**Transportin 2 (Importin 3, Karyopherin beta 2b) (tnpo2a) in Danio rerio**

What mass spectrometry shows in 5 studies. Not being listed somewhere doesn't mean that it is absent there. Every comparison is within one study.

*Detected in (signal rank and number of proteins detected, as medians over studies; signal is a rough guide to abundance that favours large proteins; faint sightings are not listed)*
* sperm — #890 of 4700 (1 study)
* liver — #1100 of 5200 (1 study)
* embryo — #1300 of 3800 (1 study)
* endothelial cells — #1300 of 2000 (1 study)
* PAC2 cells — #3600 of 6400 (1 study)

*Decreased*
* day 28 (late stationary phase) vs day 4 (early exponential phase) — zebrafish PAC2 embryonic cell line cultured cells — 2.2x (n=3)
* day 18 (early stationary phase) vs day 7 (mid-exponential phase) — zebrafish PAC2 embryonic cell line cultured cells — 1.8x (n=3)